Salmo salar LOC106609359 (Gelsolin)

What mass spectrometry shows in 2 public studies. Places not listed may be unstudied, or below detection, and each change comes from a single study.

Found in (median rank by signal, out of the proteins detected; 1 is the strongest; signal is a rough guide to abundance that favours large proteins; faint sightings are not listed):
  telencephalon; rank 600 of 9700 (1 study)
  skin mucus; rank 340 of 860 (1 study)
  pituitary gland; rank 1400 of 9400 (1 study)
  cerebellum; rank 3900 of 9300 (1 study)
  medulla oblongata; rank 5000 of 9100 (1 study)
  optic tectum; rank 5700 of 9400 (1 study)